## Protein content of untreated human MIA PaCa-2 pancreatic cancer cells (rows 1–290 of 1740)

MIA PaCa-2 is a widely used human pancreatic carcinoma cell line. These are the untreated control cells from a study of 2-deoxy-D-glucose, a glucose analogue that blocks glycolysis and starves cells of energy. The cells were fixed with trichloroacetic acid, lysed whole in urea, thiourea and detergents, and their proteins were measured by label-free spectral counting.

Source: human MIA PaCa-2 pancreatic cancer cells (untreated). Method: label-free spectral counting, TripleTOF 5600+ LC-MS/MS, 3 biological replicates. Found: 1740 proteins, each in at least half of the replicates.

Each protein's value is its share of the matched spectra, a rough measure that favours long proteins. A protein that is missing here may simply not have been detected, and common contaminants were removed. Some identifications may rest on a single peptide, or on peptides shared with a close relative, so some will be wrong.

rank	gene name	protein id	protein	abundance (%)
1	VIM	P08670	Vimentin	2.4
2	ACTB	P60709	Actin, cytoplasmic 1	2
3	TUBB	P07437	Tubulin beta chain	1.3
4	TUBB4B	P68371	Tubulin beta-4B chain	1.3
5	ACTA2	P62736	Actin, aortic smooth muscle	1.1
6	TUBB2A	Q13885	Tubulin beta-2A chain	1.1
7	TUBB2B	Q9BVA1	Tubulin beta-2B chain	1.1
8	HSP90AB1	P08238	Heat shock protein HSP 90-beta	1
9	HSP90AA1	P07900	Heat shock protein HSP 90-alpha	0.98
10	GAPDH	P04406	Glyceraldehyde-3-phosphate dehydrogenase	0.95
11	TUBA1B	P68363	Tubulin alpha-1B chain	0.93
12	TUBA1C	Q9BQE3	Tubulin alpha-1C chain	0.87
13	KRT8	P05787	Keratin, type II cytoskeletal 8	0.83
14	TUBA1A	Q71U36	Tubulin alpha-1A chain	0.8
15	ENO1	P06733	Alpha-enolase	0.8
16	EEF1A1	P68104	Elongation factor 1-alpha 1	0.79
17	TUBB3	Q13509	Tubulin beta-3 chain	0.76
18	KRT18	P05783	Keratin, type I cytoskeletal 18	0.75
19	PKM	P14618	Pyruvate kinase PKM	0.73
20	EEF2	P13639	Elongation factor 2	0.73
21	HSPD1	P10809	60 kDa heat shock protein, mitochondrial	0.66
22	TUBA4A	P68366	Tubulin alpha-4A chain	0.65
23	AHNAK	Q09666	Neuroblast differentiation-associated protein AHNAK	0.65
24	HSPA8	P11142	Heat shock cognate 71 kDa protein	0.61
25	ACTN4	O43707	Alpha-actinin-4	0.55
26	ALDOA	P04075	Fructose-bisphosphate aldolase A	0.54
27	ANXA1	P04083	Annexin A1	0.51
28	PPIA	P62937	Peptidyl-prolyl cis-trans isomerase A	0.5
29	TUBB6	Q9BUF5	Tubulin beta-6 chain	0.49
30	FASN	P49327	Fatty acid synthase	0.48
31	TPI1	P60174	Triosephosphate isomerase	0.44
32	VCL	P18206	Vinculin	0.43
33	HSPA5	GRP78_HUMAN	78 kDa glucose-regulated protein	0.41
34	ANXA2	P07355	Annexin A2	0.41
35	ATP5F1B	P06576	ATP synthase F(1) complex subunit beta, mitochondrial	0.4
36	NPM1	P06748	Nucleophosmin	0.36
37	HNRNPA2B1	P22626	Heterogeneous nuclear ribonucleoproteins A2/B1	0.36
38	ACTN1	P12814	Alpha-actinin-1	0.35
39	MDH2	P40926	Malate dehydrogenase, mitochondrial	0.35
40	FLNA	P21333	Filamin-A	0.34
41	HNRNPK	P61978	Heterogeneous nuclear ribonucleoprotein K	0.34
42	HSPA9	GRP75_HUMAN	Stress-70 protein, mitochondrial	0.33
43	EEF1A2	Q05639	Elongation factor 1-alpha 2	0.32
44	ACTG2	P63267	Actin, gamma-enteric smooth muscle	0.31
45	HSP90AB3P	Q58FF7	Putative heat shock protein HSP 90-beta-3	0.31
46	ANXA2P2	A6NMY6	Putative annexin A2-like protein	0.3
47	ATP5F1A	P25705	ATP synthase F(1) complex subunit alpha, mitochondrial	0.3
48	PGK1	P00558	Phosphoglycerate kinase 1	0.29
49	NCL	P19338	Nucleolin	0.29
50	UBA1	P22314	Ubiquitin-like modifier-activating enzyme 1	0.28
51	HSPB1	P04792	Heat shock protein beta-1	0.28
52	CLTC	Q00610	Clathrin heavy chain 1	0.28
53	POTEI	P0CG38	POTE ankyrin domain family member I	0.27
54	H2BC4	P62807	Histone H2B type 1-C/E/F/G/I	0.27
55	CFL1	P23528	Cofilin-1	0.27
56	POTEKP	Q9BYX7	Putative beta-actin-like protein 3	0.26
57	H2BC3	P33778	Histone H2B type 1-B	0.26
58	DYNC1H1	Q14204	Cytoplasmic dynein 1 heavy chain 1	0.26
59	CCT2	P78371	T-complex protein 1 subunit beta	0.25
60	CCT8	P50990	T-complex protein 1 subunit theta	0.25
61	TUFM	P49411	Elongation factor Tu, mitochondrial	0.25
62	GART	P22102	Trifunctional purine biosynthetic protein adenosine-3	0.24
63	PRDX1	Q06830	Peroxiredoxin-1	0.24
64	HSP90B1	P14625	Endoplasmin	0.24
65	ALDH1A1	P00352	Aldehyde dehydrogenase 1A1	0.23
66	VCP	P55072	Transitional endoplasmic reticulum ATPase	0.23
67	HNRNPA1	P09651	Heterogeneous nuclear ribonucleoprotein A1	0.23
68	TKT	P29401	Transketolase	0.22
69	MYH9	P35579	Myosin-9	0.22
70	YWHAE	P62258	14-3-3 protein epsilon	0.22
71	GDI2	P50395	Rab GDP dissociation inhibitor beta	0.22
72	CCT3	P49368	T-complex protein 1 subunit gamma	0.21
73	PYGB	P11216	Glycogen phosphorylase, brain form	0.21
74	HNRNPC	P07910	Heterogeneous nuclear ribonucleoproteins C1/C2	0.21
75	HNRNPM	P52272	Heterogeneous nuclear ribonucleoprotein M	0.21
76	EEF1G	P26641	Elongation factor 1-gamma	0.21
77	ACLY	P53396	ATP-citrate synthase	0.21
78	CCT4	P50991	T-complex protein 1 subunit delta	0.21
79	GNB2L1	GBLP_HUMAN	Guanine nucleotide-binding protein subunit beta-2-like 1	0.21
80	NME2	P22392	Nucleoside diphosphate kinase B	0.2
81	PHB	PHB_HUMAN	Prohibitin	0.2
82	ATIC	P31939	Bifunctional purine biosynthesis protein ATIC	0.2
83	EIF4A1	P60842	Eukaryotic initiation factor 4A-I	0.2
84	PFN1	P07737	Profilin-1	0.2
85	RPS27A	P62979	Ubiquitin-ribosomal protein eS31 fusion protein	0.19
86	HNRNPU	Q00839	Heterogeneous nuclear ribonucleoprotein U	0.19
87	MIF	P14174	Macrophage migration inhibitory factor	0.19
88	HSP90AA4P	Q58FG1	Putative heat shock protein HSP 90-alpha A4	0.19
89	LRPPRC	P42704	Leucine-rich PPR motif-containing protein, mitochondrial	0.19
90	HSPA2	P54652	Heat shock-related 70 kDa protein 2	0.19
91	FLNB	O75369	Filamin-B	0.18
92	PRPH	P41219	Peripherin	0.18
93	HADHA	P40939	Trifunctional enzyme subunit alpha, mitochondrial	0.18
94	UBA52	P62987	Ubiquitin-ribosomal protein eL40 fusion protein	0.18
95	LDHA	P00338	L-lactate dehydrogenase A chain	0.18
96	HSPA4	P34932	Heat shock 70 kDa protein 4	0.18
97	YWHAZ	P63104	14-3-3 protein zeta/delta	0.17
98	HSP90AA2P	Q14568	Heat shock protein HSP 90-alpha A2	0.17
99	WARS1	P23381	Tryptophan--tRNA ligase, cytoplasmic	0.17
100	CCT5	P48643	T-complex protein 1 subunit epsilon	0.17
101	PGAM1	P18669	Phosphoglycerate mutase 1	0.17
102	SYNCRIP	O60506	Heterogeneous nuclear ribonucleoprotein Q	0.17
103	NME1	P15531	Nucleoside diphosphate kinase A	0.17
104	YWHAQ	P27348	14-3-3 protein theta	0.17
105	PDIA3	P30101	Protein disulfide-isomerase A3	0.17
106	POTEJ	P0CG39	POTE ankyrin domain family member J	0.17
107	MTHFD1	P11586	C-1-tetrahydrofolate synthase, cytoplasmic	0.17
108	RPSA	P08865	Small ribosomal subunit protein uS2	0.17
109	CLIC1	O00299	Chloride intracellular channel protein 1	0.17
110	TCP1	P17987	T-complex protein 1 subunit alpha	0.16
111	GPI	P06744	Glucose-6-phosphate isomerase	0.16
112	RPLP0	P05388	Large ribosomal subunit protein uL10	0.16
113	HSPA1A	HSP71_HUMAN	Heat shock 70 kDa protein 1A/1B	0.16
114	GSTP1	P09211	Glutathione S-transferase P	0.16
115	AHCY	P23526	Adenosylhomocysteinase	0.16
116	CCT6A	P40227	T-complex protein 1 subunit zeta	0.16
117	CCT7	Q99832	T-complex protein 1 subunit eta	0.15
118	SLC25A6	P12236	ADP/ATP translocase 3	0.15
119	DDX5	P17844	Probable ATP-dependent RNA helicase DDX5	0.15
120	EZR	P15311	Ezrin	0.15
121	DES	P17661	Desmin	0.15
122	ENO3	P13929	Beta-enolase	0.15
123	RAN	P62826	GTP-binding nuclear protein Ran	0.15
124	HSP90AB2P	Q58FF8	Putative heat shock protein HSP 90-beta 2	0.15
125	SLC25A5	P05141	ADP/ATP translocase 2	0.15
126	KHSRP	Q92945	Far upstream element-binding protein 2	0.15
127	GANAB	Q14697	Neutral alpha-glucosidase AB	0.15
128	HNRNPA1L2	Q32P51	Heterogeneous nuclear ribonucleoprotein A1-like 2	0.14
129	VDAC1	P21796	Non-selective voltage-gated ion channel VDAC1	0.14
130	PHB2	Q99623	Prohibitin-2	0.14
131	TUBA4B	Q9H853	Tubulin-like protein alpha-4B	0.14
132	ENO2	P09104	Gamma-enolase	0.14
133	PCBP1	Q15365	Poly(rC)-binding protein 1	0.14
134	HNRNPH1	P31943	Heterogeneous nuclear ribonucleoprotein H	0.14
135	YWHAG	P61981	14-3-3 protein gamma	0.14
136	EIF5A	P63241	Eukaryotic translation initiation factor 5A-1	0.14
137	H4C1	P62805	Histone H4	0.14
138	PPP2R1A	P30153	Serine/threonine-protein phosphatase 2A 65 kDa regulatory subunit A alpha isoform	0.13
139	TUBB1	Q9H4B7	Tubulin beta-1 chain	0.13
140	PABPC1	P11940	Polyadenylate-binding protein 1	0.13
141	KPNB1	Q14974	Importin subunit beta-1	0.13
142	AARS1	P49588	Alanine--tRNA ligase, cytoplasmic	0.13
143	PRDX6	P30041	Peroxiredoxin-6	0.13
144	DHX9	Q08211	ATP-dependent RNA helicase A	0.13
145	NME2P1	O60361	Putative nucleoside diphosphate kinase	0.13
146	RPS3	P23396	Small ribosomal subunit protein uS3	0.13
147	RUVBL2	Q9Y230	RuvB-like 2	0.13
148	PDIA6	Q15084	Protein disulfide-isomerase A6	0.13
149	RPN1	P04843	Dolichyl-diphosphooligosaccharide--protein glycosyltransferase subunit 1	0.13
150	MYOF	Q9NZM1	Myoferlin	0.13
151	XRCC6	P12956	X-ray repair cross-complementing protein 6	0.13
152	PARK7	Q99497	Parkinson disease protein 7	0.13
153	TLN1	Q9Y490	Talin-1	0.13
154	RUVBL1	Q9Y265	RuvB-like 1	0.13
155	CSE1L	P55060	Exportin-2	0.13
156	EIF4A2	Q14240	Eukaryotic initiation factor 4A-II	0.13
157	HSPA1L	P34931	Heat shock 70 kDa protein 1-like	0.12
158	PTBP1	P26599	Polypyrimidine tract-binding protein 1	0.12
159	ILF3	Q12906	Interleukin enhancer-binding factor 3	0.12
160	EPRS1	P07814	Bifunctional glutamate/proline--tRNA ligase	0.12
161	YWHAB	P31946	14-3-3 protein beta/alpha	0.12
162	HSP90AB4P	Q58FF6	Putative heat shock protein HSP 90-beta 4	0.12
163	P4HB	P07237	Protein disulfide-isomerase	0.12
164	IQGAP1	P46940	Ras GTPase-activating-like protein IQGAP1	0.12
165	HSPH1	Q92598	Heat shock protein 105 kDa	0.12
166	DDX39B	Q13838	Spliceosome RNA helicase DDX39B	0.12
167	CALR	P27797	Calreticulin	0.12
168	PRDX2	P32119	Peroxiredoxin-2	0.12
169	LGALS1	P09382	Galectin-1	0.12
170	HNRNPA3	P51991	Heterogeneous nuclear ribonucleoprotein A3	0.12
171	H2AC4	P04908	Histone H2A type 1-B/E	0.12
172	SFPQ	P23246	Splicing factor, proline- and glutamine-rich	0.11
173	ACAT1	P24752	Acetyl-CoA acetyltransferase, mitochondrial	0.11
174	RPS8	P62241	Small ribosomal subunit protein eS8	0.11
175	GOT2	P00505	Aspartate aminotransferase, mitochondrial	0.11
176	PCBP2	Q15366	Poly(rC)-binding protein 2	0.11
177	SLC25A4	P12235	ADP/ATP translocase 1	0.11
178	SERPINH1	P50454	Serpin H1	0.11
179	PPIAL4A	Q9Y536	Peptidyl-prolyl cis-trans isomerase A-like 4A	0.11
180	XRCC5	P13010	X-ray repair cross-complementing protein 5	0.11
181	RPS7	P62081	Small ribosomal subunit protein eS7	0.11
182	PLIN3	O60664	Perilipin-3	0.11
183	VDAC2	P45880	Non-selective voltage-gated ion channel VDAC2	0.11
184	H2AC7	P20671	Histone H2A type 1-D	0.11
185	PRKDC	P78527	DNA-dependent protein kinase catalytic subunit	0.11
186	IMPDH2	P12268	Inosine-5'-monophosphate dehydrogenase 2	0.1
187	DDX17	Q92841	Probable ATP-dependent RNA helicase DDX17	0.1
188	HNRNPR	O43390	Heterogeneous nuclear ribonucleoprotein R	0.1
189	NONO	Q15233	Non-POU domain-containing octamer-binding protein	0.1
190	LMNB1	P20700	Lamin-B1	0.1
191	CFL2	Q9Y281	Cofilin-2	0.1
192	HNRNPD	Q14103	Heterogeneous nuclear ribonucleoprotein D0	0.1
193	RNH1	P13489	Ribonuclease inhibitor	0.1
194	LMNA	P02545	Prelamin-A/C	0.1
195	H2BC26	Q8N257	Histone H2B type 3-B	0.099
196	RPLP0P6	Q8NHW5	Putative ribosomal protein uL10-like	0.099
197	FKBP4	Q02790	Peptidyl-prolyl cis-trans isomerase FKBP4	0.099
198	RPLP2	P05387	Large ribosomal subunit protein P2	0.099
199	HSPA6	P17066	Heat shock 70 kDa protein 6	0.098
200	PGD	P52209	6-phosphogluconate dehydrogenase, decarboxylating	0.098
201	ALDOC	P09972	Fructose-bisphosphate aldolase C	0.098
202	MYL6	P60660	Myosin light polypeptide 6	0.097
203	TRAP1	Q12931	Heat shock protein 75 kDa, mitochondrial	0.097
204	ACTN2	P35609	Alpha-actinin-2	0.097
205	PPA1	Q15181	Inorganic pyrophosphatase	0.097
206	CAD	P27708	Multifunctional protein CAD	0.097
207	EEF1D	P29692	Elongation factor 1-delta	0.096
208	SRSF1	Q07955	Serine/arginine-rich splicing factor 1	0.096
209	TRIM28	Q13263	Transcription intermediary factor 1-beta	0.096
210	RPS2	P15880	Small ribosomal subunit protein uS5	0.095
211	HSPE1	P61604	10 kDa heat shock protein, mitochondrial	0.095
212	PLEC	Q15149	Plectin	0.095
213	NARS1	O43776	Asparagine--tRNA ligase, cytoplasmic	0.095
214	TUBAL3	A6NHL2	Tubulin alpha chain-like 3	0.095
215	ILF2	Q12905	Interleukin enhancer-binding factor 2	0.094
216	PCNA	P12004	Proliferating cell nuclear antigen	0.094
217	SOD1	P00441	Superoxide dismutase [Cu-Zn]	0.094
218	NPEPPS	P55786	Puromycin-sensitive aminopeptidase	0.093
219	CAP1	Q01518	Adenylyl cyclase-associated protein 1	0.093
220	DDX39A	O00148	ATP-dependent RNA helicase DDX39A	0.092
221	CORO1C	Q9ULV4	Coronin-1C	0.092
222	MATR3	P43243	Matrin-3	0.092
223	EEF1B2	P24534	Elongation factor 1-beta	0.092
224	TAGLN2	P37802	Transgelin-2	0.091
225	PFKP	Q01813	ATP-dependent 6-phosphofructokinase, platelet type	0.091
226	PAICS	P22234	Bifunctional phosphoribosylaminoimidazole carboxylase/phosphoribosylaminoimidazole succinocarboxamide synthetase	0.091
227	MCM4	P33991	DNA replication licensing factor MCM4	0.09
228	MDH1	P40925	Malate dehydrogenase, cytoplasmic	0.09
229	DPYSL2	Q16555	Dihydropyrimidinase-related protein 2	0.087
230	TXNDC5	Q8NBS9	Thioredoxin domain-containing protein 5	0.087
231	RPL4	P36578	Large ribosomal subunit protein uL4	0.087
232	HADHB	P55084	Trifunctional enzyme subunit beta, mitochondrial	0.087
233	SET	Q01105	Protein SET	0.087
234	WDR1	O75083	WD repeat-containing protein 1	0.087
235	HNRNPL	P14866	Heterogeneous nuclear ribonucleoprotein L	0.086
236	TGM2	P21980	Protein-glutamine gamma-glutamyltransferase 2	0.086
237	RPL6	Q02878	Large ribosomal subunit protein eL6	0.086
238	RPS3A	P61247	Small ribosomal subunit protein eS1	0.086
239	CANX	P27824	Calnexin	0.086
240	YWHAH	Q04917	14-3-3 protein eta	0.085
241	DARS1	P14868	Aspartate--tRNA ligase, cytoplasmic	0.085
242	PPP1CA	P62136	Serine/threonine-protein phosphatase PP1-alpha catalytic subunit	0.084
243	UAP1	Q16222	UDP-N-acetylhexosamine pyrophosphorylase	0.084
244	GDI1	P31150	Rab GDP dissociation inhibitor alpha	0.084
245	SHMT2	P34897	Serine hydroxymethyltransferase, mitochondrial	0.083
246	STIP1	P31948	Stress-induced-phosphoprotein 1	0.083
247	PFAS	O15067	Phosphoribosylformylglycinamidine synthase	0.082
248	USP5	P45974	Ubiquitin carboxyl-terminal hydrolase 5	0.082
249	AK2	P54819	Adenylate kinase 2, mitochondrial	0.082
250	RPS4X	P62701	Small ribosomal subunit protein eS4, X isoform	0.082
251	IARS1	P41252	Isoleucine--tRNA ligase, cytoplasmic	0.082
252	PEBP1	P30086	Phosphatidylethanolamine-binding protein 1	0.082
253	PRDX4	Q13162	Peroxiredoxin-4	0.081
254	HNRNPF	P52597	Heterogeneous nuclear ribonucleoprotein F	0.081
255	PA2G4	Q9UQ80	Proliferation-associated protein 2G4	0.081
256	HNRNPH2	P55795	Heterogeneous nuclear ribonucleoprotein H2	0.08
257	CBR1	P16152	Carbonyl reductase [NADPH] 1	0.08
258	EFTUD2	Q15029	116 kDa U5 small nuclear ribonucleoprotein component	0.08
259	MCM7	P33993	DNA replication licensing factor MCM7	0.078
260	MYH10	P35580	Myosin-10	0.077
261	RARS1	P54136	Arginine--tRNA ligase, cytoplasmic	0.077
262	HSPA7	P48741	Putative heat shock 70 kDa protein 7	0.077
263	OAT	P04181	Ornithine aminotransferase, mitochondrial	0.077
264	TALDO1	P37837	Transaldolase	0.077
265	PGAM4	Q8N0Y7	Probable phosphoglycerate mutase 4	0.077
266	KRT7	P08729	Keratin, type II cytoskeletal 7	0.076
267	PSMD2	Q13200	26S proteasome non-ATPase regulatory subunit 2	0.076
268	PRDX5	P30044	Peroxiredoxin-5, mitochondrial	0.076
269	SND1	Q7KZF4	Staphylococcal nuclease domain-containing protein 1	0.076
270	ACOT7	O00154	Cytosolic acyl coenzyme A thioester hydrolase	0.076
271	RPL12	P30050	Large ribosomal subunit protein uL11	0.076
272	PSMA1	P25786	Proteasome subunit alpha type-1	0.076
273	MAP4	P27816	Microtubule-associated protein 4	0.076
274	PSMA7	O14818	Proteasome subunit alpha type-7	0.075
275	GLUD1	P00367	Glutamate dehydrogenase 1, mitochondrial	0.075
276	ACTR3	P61158	Actin-related protein 3	0.075
277	PPP1CC	P36873	Serine/threonine-protein phosphatase PP1-gamma catalytic subunit	0.075
278	ECHS1	P30084	Enoyl-CoA hydratase, mitochondrial	0.074
279	GAPDHS	O14556	Glyceraldehyde-3-phosphate dehydrogenase, testis-specific	0.074
280	H2BC1	Q96A08	Histone H2B type 1-A	0.074
281	HNRNPAB	Q99729	Heterogeneous nuclear ribonucleoprotein A/B	0.074
282	MSN	P26038	Moesin	0.073
283	RAB7A	P51149	Ras-related protein Rab-7a	0.073
284	RPS16	P62249	Small ribosomal subunit protein uS9	0.073
285	RPL13	P26373	Large ribosomal subunit protein eL13	0.073
286	S100A6	P06703	Protein S100-A6	0.073
287	PHGDH	O43175	D-3-phosphoglycerate dehydrogenase	0.072
288	ACTN3	Q08043	Alpha-actinin-3	0.072
289	PSMA6	P60900	Proteasome subunit alpha type-6	0.072
290	ANXA5	P08758	Annexin A5	0.072

Vimentin leads the list, and keratins 8 and 18 also rank high, which fits the mixed epithelial and mesenchymal character of this line. Glycolytic enzymes (GAPDH, alpha-enolase, PKM, aldolase A, triosephosphate isomerase) and fatty acid synthase are prominent, as expected for a fast-growing tumour line. Spectral counting credits peptides shared among tubulin and actin isoforms to several family members at once, so the ranks of individual isoforms are uncertain.